## SRP14 Signal recognition particle subunit SRP14, Saccharomyces cerevisiae [P38985]

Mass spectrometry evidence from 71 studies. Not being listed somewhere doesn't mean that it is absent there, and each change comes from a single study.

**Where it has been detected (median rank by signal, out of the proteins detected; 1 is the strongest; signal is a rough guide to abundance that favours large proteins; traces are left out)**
cultured cells	#1200 of 3300 (65 studies, middle half 870 to 1600)
colonies	#1400 of 2500 (1 study)

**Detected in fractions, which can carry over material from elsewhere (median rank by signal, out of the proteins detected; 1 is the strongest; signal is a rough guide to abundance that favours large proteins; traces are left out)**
cultured cells, soluble fraction	#730 of 2700 (1 study)
cultured cells, nucleus	#920 of 3400 (1 study)

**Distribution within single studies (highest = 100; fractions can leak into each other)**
fractions of cultured cells: whole 100, crude membranes 86, ER membranes, Rtn1 immunoisolation 59, carbonate-washed membranes 39
fractions of cultured cells: 100 kDa filter retentate 100, 30 kDa filter retentate 10
fractions of cultured cells: cytosol 100, 6,000 g pellet 59, 3,000 g pellet 56, 1,000 g pellet 56, down to 24,000 g pellet 37

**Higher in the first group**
37 °C vs 23 °C in wild type, in mitochondria isolated from Saccharomyces cerevisiae YPH499 cells: 2.2x (n=4)

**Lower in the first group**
nitrogen limitation (C/N 30) vs carbon limitation, in Saccharomyces cerevisiae chemostat cultures at dilution rate 0.2 per hour: 1.4x (n=2)
nitrogen limitation (C/N 50) vs carbon limitation, in Saccharomyces cerevisiae chemostat cultures at dilution rate 0.2 per hour: 1.5x (n=2)

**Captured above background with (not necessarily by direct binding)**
Dhh1-TAP pull-down vs total extract, in TAP-tag purifications from Saccharomyces cerevisiae cells vs total protein extract of Saccharomyces cerevisiae cells: quantified only in Dhh1 pull-down (n=3)